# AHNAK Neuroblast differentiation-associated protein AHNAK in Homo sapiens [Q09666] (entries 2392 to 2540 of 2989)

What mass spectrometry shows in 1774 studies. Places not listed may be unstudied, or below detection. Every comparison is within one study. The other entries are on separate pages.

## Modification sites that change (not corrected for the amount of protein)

  S559 phosphorylation (Q09666): human 59M ovarian cancer cells | CT45 siRNA vs control siRNA, carboplatin | 2.8x lower (n=4)
  S559 phosphorylation (Q09666): human NCI-H358 lung cancer cells | MRTX1257 (24 h) vs DMSO | 1.4x lower (n=4)
  S559 phosphorylation (Q09666): human MIA PaCa-2 pancreatic cancer cells | MRTX1257 (24 h) vs DMSO | 1.7x lower (n=4)
  S559 phosphorylation (Q09666): human MM.1S multiple myeloma cells | 18 nM carfilzomib (24 h) vs DMSO | 17x higher (n=3)
  S559 phosphorylation (Q09666): human retinal pigment epithelial cells | USP7 inhibitor (2 h) vs untreated | 1.4x higher (n=3)
  S559 phosphorylation (Q09666): human retinal pigment epithelial cells | USP7 inhibitor (4 h) vs untreated | 1.6x higher (n=2)
  S559 phosphorylation (Q09666): human retinal pigment epithelial cells | okadaic acid vs untreated | 1.8x higher (n=3)
  S559 phosphorylation (Q09666): human RPE1 epithelial cells | DYRK1B-SFB overexpression (doxycycline, 36 h) vs DYRK1B control line | 1.5x lower (n=2)
  S559 phosphorylation (Q09666): human skin-derived mast cells cultured from skin | SCF (30 min) vs untreated | 7.5x higher (n=3)
  S559 phosphorylation (Q09666): human skin-derived mast cells cultured from skin | SCF (8 min) vs untreated | 2.2x higher (n=3)
  S559 phosphorylation (Q09666): human skin-derived mast cells cultured from foreskin tissue | SCF (30 min) vs untreated | 7.5x higher (n=3)
  S5593 phosphorylation (Q09666): human retinal pigment epithelial cells | okadaic acid vs untreated | 1.7x higher (n=3)
  S561 phosphorylation (Q09666): human RPE1 epithelial cells | DYRK1B-SFB overexpression (doxycycline, 36 h) vs DYRK1B control line | 1.5x lower (n=2)
  S5620 phosphorylation (Q09666): human DLD-1 cells | 10% serum (10 min) vs untreated | 2.8x lower (n=4)
  S5620 phosphorylation (Q09666): human HaCaT cells | 10% serum (10 min) vs untreated | 1.9x higher (n=4)
  S5620 phosphorylation (Q09666): human ML-1 cells | 10% serum (10 min) vs untreated | 2.2x lower (n=4)
  S5620 phosphorylation (Q09666): human OVCAR5 ovarian cancer cells | cisplatin for 24 h vs untreated, V5 control cells | 3.4x lower (n=4)
  S5620 phosphorylation (Q09666): human OVCAR5 ovarian cancer cells | cisplatin for 24 h vs untreated, V5-CT45 cells | 4.7x lower (n=4)
  S5620 phosphorylation (Q09666): human PANC-1 pancreatic carcinoma cells | vvDD-IL2 vaccinia virus infection vs mock | 2.9x higher (n=4)
  S5620 phosphorylation (Q09666): human retinal pigment epithelial cells | okadaic acid vs untreated | 4.3x higher (n=3)
  S5641 phosphorylation (Q09666): human BT-474 cells | 10% serum (10 min) vs untreated | 3.2x lower (n=4)
  S5641 phosphorylation (Q09666): human DLD-1 cells | 10% serum (10 min) vs untreated | 78x lower (n=4)
  S5641 phosphorylation (Q09666): human OVCAR5 ovarian cancer cells | cisplatin for 24 h vs untreated, V5 control cells | 3x lower (n=4)
  S5641 phosphorylation (Q09666): human OVCAR5 ovarian cancer cells | cisplatin for 24 h vs untreated, V5-CT45 cells | 4.6x lower (n=4)
  S5641 phosphorylation (Q09666): human skin-derived mast cells cultured from skin | SCF (8 min) vs untreated | 2x higher (n=3)
  S5641 phosphorylation (Q09666): human skin-derived mast cells cultured from skin | SCF (30 min) vs untreated | 2x higher (n=3)
  S5641 phosphorylation (Q09666): human skin-derived mast cells cultured from foreskin tissue | SCF (8 min) vs untreated | 2x higher (n=3)
  S5641 phosphorylation (Q09666): human skin-derived mast cells cultured from foreskin tissue | SCF (30 min) vs untreated | 2x higher (n=3)
  S5643 phosphorylation (Q09666): human HaCaT cells | 10% serum (10 min) vs untreated | 1.8x lower (n=4)
  S5651 phosphorylation (Q09666): human DLD-1 cells | 10% serum (10 min) vs untreated | 17x lower (n=4)
  S570 phosphorylation (Q09666): human 5637 bladder cancer cells | hypoxia and glucose deprivation vs normoxia and glucose-replete | 5.5x higher (n=3)
  S570 phosphorylation (Q09666): human 59M ovarian cancer cells | CT45 siRNA vs control siRNA, carboplatin | 1.9x lower (n=4)
  S570 phosphorylation (Q09666): human cardiac myocytes (HCM) in culture | 10% serum (10 min) vs untreated | 2x higher (n=4)
  S570 phosphorylation (Q09666): human DLD-1 cells | 10% serum (10 min) vs untreated | 1.7x higher (n=4)
  S570 phosphorylation (Q09666): human H1944 lung adenocarcinoma cells grown after hormone deprivation | hydrocortisone (2.75 µM, 48 h) vs vehicle | 3.7x higher (n=3)
  S570 phosphorylation (Q09666): human NCI-H358 lung cancer cells | MRTX1257 (24 h) vs DMSO | 1.4x lower (n=4)
  S570 phosphorylation (Q09666): human HCT116 cells | Salmonella infection (30 min) vs uninfected | 2.6x higher (n=3)
  S570 phosphorylation (Q09666): human HCT116 cells | Salmonella infection for 2 h vs 30 min | 2x lower (n=3)
  S570 phosphorylation (Q09666): left ventricle myocardium of adult humans | advanced heart failure vs non-failing control | 1.6x higher (n=8)
  S570 phosphorylation (Q09666): human HepG2 cells | 10% serum (10 min) vs untreated | 1.6x higher (n=4)
  S570 phosphorylation (Q09666): human foreskin fibroblast HFF-1 cells | monkeypox virus infection (24 h) vs mock | 3.3x lower (n=5)
  S570 phosphorylation (Q09666): human MIA PaCa-2 pancreatic cancer cells | MRTX1257 (24 h) vs DMSO | 1.5x higher (n=4)
  S570 phosphorylation (Q09666): human ML-1 cells | 10% serum (10 min) vs untreated | 1.8x higher (n=4)
  S570 phosphorylation (Q09666): human OVCAR5 ovarian cancer cells | cisplatin for 24 h vs untreated, V5-CT45 cells | 2.6x lower (n=4)
  S570 phosphorylation (Q09666): human retinal pigment epithelial cells | okadaic acid vs untreated | 3.5x higher (n=3)
  S570 phosphorylation (Q09666): human skin-derived mast cells cultured from skin | SCF (8 min) vs untreated | 4.1x higher (n=3)
  S570 phosphorylation (Q09666): human skin-derived mast cells cultured from skin | SCF (30 min) vs untreated | 5.1x higher (n=3)
  S570 phosphorylation (Q09666): human skin-derived mast cells cultured from foreskin tissue | SCF (8 min) vs untreated | 4.1x higher (n=3)
  S570 phosphorylation (Q09666): human skin-derived mast cells cultured from foreskin tissue | SCF (30 min) vs untreated | 5.1x higher (n=3)
  S570 phosphorylation (Q09666): human SW-480 colorectal adenocarcinoma cells | LB-100 (4 µM, 12 h) vs untreated | 1.9x higher (n=4)
  S572 phosphorylation (Q09666): human cardiac myocytes (HCM) in culture | 10% serum (10 min) vs untreated | 41x lower (n=4)
  S572 phosphorylation (Q09666): human HCT116 cells | Salmonella infection (30 min) vs uninfected | 3.3x higher (n=3)
  S572 phosphorylation (Q09666): human HCT116 cells | Salmonella infection (2 h) vs uninfected | 1.6x higher (n=3)
  S572 phosphorylation (Q09666): human HCT116 cells | Salmonella infection for 2 h vs 30 min | 2x lower (n=3)
  S572 phosphorylation (Q09666): human OVCAR5 ovarian cancer cells | cisplatin for 24 h vs untreated, V5 control cells | 2.3x lower (n=4)
  S572 phosphorylation (Q09666): human PANC-1 pancreatic carcinoma cells | vvDD-IL2 vaccinia virus infection vs mock | 1.4x lower (n=4)
  S572 phosphorylation (Q09666): human retinal pigment epithelial cells | USP7 inhibitor (2 h) vs untreated | 1.5x lower (n=3)
  S572 phosphorylation (Q09666): human retinal pigment epithelial cells | okadaic acid vs untreated | 3.1x higher (n=3)
  S5720 phosphorylation (Q09666): human PANC-1 pancreatic carcinoma cells | vvDD-IL2 vaccinia virus infection vs mock | 1.5x higher (n=4)
  S5720 phosphorylation (Q09666): human SW-480 colorectal adenocarcinoma cells | LB-100 (4 µM, 12 h) vs untreated | 2.9x higher (n=4)
  S5731 phosphorylation (Q09666): human H1944 lung adenocarcinoma cells grown after hormone deprivation | hydrocortisone (2.75 µM, 48 h) vs vehicle | 4.4x higher (n=3)
  S5731 phosphorylation (Q09666): human foreskin fibroblast HFF-1 cells | monkeypox virus infection (12 h) vs mock | 2.2x lower (n=5)
  S5731 phosphorylation (Q09666): human foreskin fibroblast HFF-1 cells | monkeypox virus infection (24 h) vs mock | 2x lower (n=5)
  S5731 phosphorylation (Q09666): mononuclear cells from acute myeloid leukemia patient blood, snap-frozen | overnight delay vs direct processing, both snap-frozen | 3.5x lower (n=2)
  S5731 phosphorylation (Q09666): human MCF7 breast cancer cells | tamoxifen-resistant (TAMR) vs parental, both serum-starved and unstimulated | 6.4x lower (n=3)
  S5731 phosphorylation (Q09666): human MM.1S multiple myeloma cells | 18 nM carfilzomib (24 h) vs DMSO | 14x higher (n=3)
  S5731 phosphorylation (Q09666): human OE19 oesophageal adenocarcinoma cells | lapatinib (24 h) vs DMSO | 2.4x higher (n=3)
  S5731 phosphorylation (Q09666): human OVCAR5 ovarian cancer cells | cisplatin for 24 h vs untreated, V5-CT45 cells | 1.8x lower (n=4)
  S5731 phosphorylation (Q09666): human PANC-1 pancreatic carcinoma cells | vvDD-IL2 vaccinia virus infection vs mock | 1.4x lower (n=4)
  S5731 phosphorylation (Q09666): human retinal pigment epithelial cells | USP7 inhibitor (2 h) vs untreated | 1.4x lower (n=3)
  S5731 phosphorylation (Q09666): human retinal pigment epithelial cells | USP7 inhibitor (4 h) vs untreated | 1.4x lower (n=2)
  S5731 phosphorylation (Q09666): human RPE1 epithelial cells | DYRK1B-SFB overexpression (doxycycline, 36 h) vs DYRK1B control line | 1.3x lower (n=2)
  S5731 phosphorylation (Q09666): differentiated human SGBS adipocytes at day 12 | 2 µM rosiglitazone vs solvent control | 3.7x lower (n=4)
  S5731 phosphorylation (Q09666): differentiated human SGBS adipocytes at day 12 vs human SGBS preadipocytes | differentiated adipocytes (solvent) vs preadipocytes | 1.7x higher (n=4)
  S5731 phosphorylation (Q09666): human skin-derived mast cells cultured from skin | SCF (30 min) vs untreated | 1.6x lower (n=3)
  S5731 phosphorylation (Q09666): human skin-derived mast cells cultured from foreskin tissue | SCF (30 min) vs untreated | 1.6x lower (n=3)
  S5731 phosphorylation (Q09666): human SW837 colorectal cancer cells | MRTX1257 (72 h) vs DMSO | 1.4x higher (n=4)
  S5731 phosphorylation (Q09666): human U251 glioblastoma cells | 10 µM ALGERNON (72 h) vs untreated | 1.5x lower (n=4)
  S5735 phosphorylation (Q09666): human foreskin fibroblast HFF-1 cells | monkeypox virus infection (12 h) vs mock | 4.2x lower (n=5)
  S5735 phosphorylation (Q09666): human foreskin fibroblast HFF-1 cells | monkeypox virus infection (24 h) vs mock | 3.2x lower (n=5)
  S5735 phosphorylation (Q09666): human MIA PaCa-2 cells | 10% serum (10 min) vs untreated | 3.3x lower (n=4)
  S5735 phosphorylation (Q09666): human PANC-1 pancreatic carcinoma cells | vvDD-IL2 vaccinia virus infection vs mock | 1.4x lower (n=4)
  S5735 phosphorylation (Q09666): human retinal pigment epithelial cells | USP7 inhibitor (4 h) vs untreated | 1.7x higher (n=2)
  S5735 phosphorylation (Q09666): human retinal pigment epithelial cells | okadaic acid vs untreated | 2.5x higher (n=3)
  S5735 phosphorylation (Q09666): human RPE1 epithelial cells | DYRK1B-SFB overexpression (doxycycline, 36 h) vs DYRK1B control line | 1.4x higher (n=2)
  S5735 phosphorylation (Q09666): differentiated human SGBS adipocytes at day 12 | 2 µM rosiglitazone vs solvent control | 6.9x lower (n=4)
  S5735 phosphorylation (Q09666): differentiated human SGBS adipocytes at day 12 vs human SGBS preadipocytes | differentiated adipocytes (solvent) vs preadipocytes | 2x higher (n=4)
  S5735 phosphorylation (Q09666): human U251 glioblastoma cells | 10 µM L41 (72 h) vs untreated | 2x higher (n=4)
  S5737 phosphorylation (Q09666): human NCI-H358 lung cancer cells | MRTX1257 (24 h) vs DMSO | 1.4x higher (n=4)
  S5737 phosphorylation (Q09666): human OE19 oesophageal adenocarcinoma cells | lapatinib (24 h) vs DMSO | 2.4x higher (n=3)
  S5737 phosphorylation (Q09666): human OVCAR-8 ovarian cancer cells | brigatinib (2.5 µM, 24 h) vs untreated | 2.4x lower (n=3)
  S5737 phosphorylation (Q09666): human PANC-1 pancreatic carcinoma cells | vvDD-IL2 vaccinia virus infection vs mock | 1.3x lower (n=4)
  S5737 phosphorylation (Q09666): differentiated human SGBS adipocytes at day 12 | 2 µM rosiglitazone vs solvent control | 6.7x lower (n=4)
  S5737 phosphorylation (Q09666): differentiated human SGBS adipocytes at day 12 vs human SGBS preadipocytes | differentiated adipocytes (solvent) vs preadipocytes | 3.4x higher (n=4)
  S5737 phosphorylation (Q09666): human SW837 colorectal cancer cells | MRTX1257 (24 h) vs DMSO | 1.4x higher (n=4)
  S5739 phosphorylation (Q09666): human ACHN kidney cancer cells with scrambled shRNA | ionizing irradiation vs not irradiated, scrambled shRNA | 9.8x lower (n=4)
  S5739 phosphorylation (Q09666): human BT-474 cells | 10% serum (10 min) vs untreated | 1.8x lower (n=4)
  S5739 phosphorylation (Q09666): human cardiac myocytes (HCM) in culture | 10% serum (10 min) vs untreated | 2.6x lower (n=4)
  S5739 phosphorylation (Q09666): human primary CD8+ T cells | prostaglandin E2 vs untreated | 2.8x lower (n=5)
  S5739 phosphorylation (Q09666): human DLD-1 cells | 10% serum (10 min) vs untreated | 2.9x lower (n=4)
  S5739 phosphorylation (Q09666): human H1975 lung adenocarcinoma cells | osimertinib-resistant AZR4 vs sensitive parental, both treated with 50 nM osimertinib for 1 h | 2x higher (n=3)
  S5739 phosphorylation (Q09666): human HaCaT cells | 10% serum (10 min) vs untreated | 2.1x lower (n=4)
  S5739 phosphorylation (Q09666): human HCT116 cells | Salmonella infection (30 min) vs uninfected | 1.9x lower (n=3)
  S5739 phosphorylation (Q09666): human HCT116 cells | Salmonella infection for 2 h vs 30 min | 1.7x higher (n=3)
  S5739 phosphorylation (Q09666): human foreskin fibroblast HFF-1 cells | monkeypox virus infection (12 h) vs mock | 5.6x lower (n=5)
  S5739 phosphorylation (Q09666): human foreskin fibroblast HFF-1 cells | monkeypox virus infection (24 h) vs mock | 4.7x lower (n=5)
  S5739 phosphorylation (Q09666): human HMEC-1 microvascular endothelial cells | calcium ionophore-derived EVs (30 min) vs PBS | 1.5x lower (n=3)
  S5739 phosphorylation (Q09666): mononuclear cells from acute myeloid leukemia patient blood, snap-frozen | overnight delay vs direct processing, both snap-frozen | 4.8x lower (n=2)
  S5739 phosphorylation (Q09666): human MCF-7 breast cancer cells | FGF4 (1 h) vs untreated | 4.5x lower (n=3)
  S5739 phosphorylation (Q09666): human MCF7 breast cancer cells | tamoxifen-resistant (TAMR) vs parental, both serum-starved and unstimulated | 4.6x lower (n=3)
  S5739 phosphorylation (Q09666): human MIA PaCa-2 cells | 10% serum (10 min) vs untreated | 2.6x lower (n=4)
  S5739 phosphorylation (Q09666): primary human monocyte-derived macrophages differentiated in vitro from blood CD14+ monocytes | M2a (M-CSF, then IL-4 and IL-13) vs M1 (GM-CSF, then LPS and IFN-γ) | 3.2x higher (n=4)
  S5739 phosphorylation (Q09666): human OE19 oesophageal adenocarcinoma cells | lapatinib (24 h) vs DMSO | 3.3x higher (n=3)
  S5739 phosphorylation (Q09666): human OVCAR5 ovarian cancer cells | cisplatin for 24 h vs untreated, V5-CT45 cells | 1.6x lower (n=4)
  S5739 phosphorylation (Q09666): human PANC-1 pancreatic carcinoma cells | vvDD-IL2 vaccinia virus infection vs mock | 2x lower (n=4)
  S5739 phosphorylation (Q09666): human retinal pigment epithelial cells | okadaic acid vs untreated | 1.9x higher (n=3)
  S5739 phosphorylation (Q09666): human RPE-1 retinal pigment epithelial cells | DYRK1A(WT)-SFB overexpression vs parental | 1.3x higher (n=4)
  S5739 phosphorylation (Q09666): human RPE-1 retinal pigment epithelial cells | kinase-dead DYRK1A(K188R)-SFB vs wild-type DYRK1A-SFB overexpression | 1.5x lower (n=4)
  S5739 phosphorylation (Q09666): differentiated human SGBS adipocytes at day 12 | 2 µM rosiglitazone vs solvent control | 5.9x lower (n=4)
  S5739 phosphorylation (Q09666): differentiated human SGBS adipocytes at day 12 vs human SGBS preadipocytes | differentiated adipocytes (solvent) vs preadipocytes | 3.7x higher (n=4)
  S5739 phosphorylation (Q09666): human skin-derived mast cells cultured from skin | SCF (8 min) vs untreated | 14x lower (n=3)
  S5739 phosphorylation (Q09666): human skin-derived mast cells cultured from skin | SCF (30 min) vs untreated | 11x lower (n=3)
  S5739 phosphorylation (Q09666): human skin-derived mast cells cultured from foreskin tissue | SCF (8 min) vs untreated | 14x lower (n=3)
  S5739 phosphorylation (Q09666): human skin-derived mast cells cultured from foreskin tissue | SCF (30 min) vs untreated | 11x lower (n=3)
  S5739 phosphorylation (Q09666): human SW-480 colorectal adenocarcinoma cells | LB-100 (4 µM, 12 h) vs untreated | 2.4x lower (n=4)
  S5739 phosphorylation (Q09666): human T47D breast cancer cells | BYL719-resistant pools vs parental sensitive cells | 3.2x lower (n=3)
  S5745 phosphorylation (Q09666): differentiated human SGBS adipocytes at day 12 | 2 µM rosiglitazone vs solvent control | 7.3x lower (n=4)
  S5745 phosphorylation (Q09666): differentiated human SGBS adipocytes at day 12 vs human SGBS preadipocytes | differentiated adipocytes (solvent) vs preadipocytes | 4.3x higher (n=4)
  S5745 and/or S5746 phosphorylation (Q09666): human U251 glioblastoma cells | 10 µM ALGERNON (72 h) vs untreated | 3x lower (n=4)
  S5746 phosphorylation (Q09666): human PANC-1 pancreatic carcinoma cells | vvDD-IL2 vaccinia virus infection vs mock | 2x lower (n=4)
  S5746 phosphorylation (Q09666): differentiated human SGBS adipocytes at day 12 | 2 µM rosiglitazone vs solvent control | 7.1x lower (n=4)
  S5746 phosphorylation (Q09666): differentiated human SGBS adipocytes at day 12 vs human SGBS preadipocytes | differentiated adipocytes (solvent) vs preadipocytes | 4.2x higher (n=4)
  S5749 phosphorylation (Q09666): human 5637 bladder cancer cells | hypoxia and glucose deprivation vs normoxia and glucose-replete | 2.5x higher (n=3)
  S5749 phosphorylation (Q09666): human BT-474 cells | 10% serum (10 min) vs untreated | 1.6x lower (n=4)
  S5749 phosphorylation (Q09666): human cardiac myocytes (HCM) in culture | 10% serum (10 min) vs untreated | 4.8x lower (n=4)
  S5749 phosphorylation (Q09666): human coronary artery endothelial cells in culture | VEGFA (25 ng/ml, 15 min) vs untreated | 6.3x lower (n=4)
  S5749 phosphorylation (Q09666): human DLD-1 cells | 10% serum (10 min) vs untreated | 2.1x lower (n=4)
  S5749 phosphorylation (Q09666): human H1975 lung adenocarcinoma cells | osimertinib-resistant AZR4 vs sensitive parental, both treated with 50 nM osimertinib for 1 h | 1.6x higher (n=3)
  S5749 phosphorylation (Q09666): human MCF-7 breast cancer cells | FGF4 (1 h) vs untreated | 3.2x lower (n=3)
  S5749 phosphorylation (Q09666): human MCF7 breast cancer cells | tamoxifen-resistant (TAMR) vs parental, both serum-starved and unstimulated | 3.6x lower (n=3)
  S5749 phosphorylation (Q09666): human MIA PaCa-2 cells | 10% serum (10 min) vs untreated | 2.6x lower (n=4)
  S5749 phosphorylation (Q09666): human ML-1 cells | 10% serum (10 min) vs untreated | 4.9x lower (n=4)
  S5749 phosphorylation (Q09666): human OE19 oesophageal adenocarcinoma cells | lapatinib (24 h) vs DMSO | 2.3x higher (n=3)
  S5749 phosphorylation (Q09666): human OVCAR-8 ovarian cancer cells | brigatinib (2.5 µM, 24 h) vs untreated | 1.7x lower (n=3)
  S5749 phosphorylation (Q09666): human PANC-1 pancreatic carcinoma cells | vvDD-IL2 vaccinia virus infection vs mock | 2.7x lower (n=4)
  S5749 phosphorylation (Q09666): human retinal pigment epithelial cells | USP7 inhibitor (2 h) vs untreated | 1.5x higher (n=3)
  S5749 phosphorylation (Q09666): human retinal pigment epithelial cells | USP7 inhibitor (4 h) vs untreated | 1.9x higher (n=2)
  S5749 phosphorylation (Q09666): human RPE-1 retinal pigment epithelial cells | DYRK1A(WT)-SFB overexpression vs parental | 1.6x higher (n=4)
  S5749 phosphorylation (Q09666): human RPE-1 retinal pigment epithelial cells | kinase-dead DYRK1A(K188R)-SFB vs wild-type DYRK1A-SFB overexpression | 1.4x lower (n=4)